**Gallus gallus Proteasome subunit beta (PSMB2)**

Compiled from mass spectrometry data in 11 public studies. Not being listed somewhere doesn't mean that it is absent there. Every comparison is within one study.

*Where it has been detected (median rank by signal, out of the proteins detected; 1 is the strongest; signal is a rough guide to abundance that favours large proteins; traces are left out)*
* brain [rank 380 of 6300 (1 study)]
* chondrogenic micromass culture [rank 600 of 5900 (1 study)]
* breast muscle [rank 490 of 1300 (1 study)]
* liver [rank 1200 of 5300 (1 study)]
* embryonic fibroblasts [rank 820 of 2300 (1 study)]
* DT40 cells [rank 1200 of 5100 (2 studies, 1100 to 1400)]
* midbrain [rank 1500 of 5800 (1 study)]
* skeletal muscle [rank 730 of 1000 (1 study)]
* bursa of Fabricius (Gallus gallus with Reticuloendotheliosis virus) [rank 3800 of 5600 (1 study)]

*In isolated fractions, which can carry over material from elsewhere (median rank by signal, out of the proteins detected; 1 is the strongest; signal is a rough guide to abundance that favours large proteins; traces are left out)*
* DT40 cells, chromatin [rank 1600 of 5700 (1 study)]

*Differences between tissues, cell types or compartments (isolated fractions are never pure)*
* Gallus gallus embryo cells | migrasomes (collagen) vs cell body | 1.4x lower (n=3)
* Gallus gallus embryo cells | migrasomes (trypsin) vs cell body | 1.4x lower (n=2)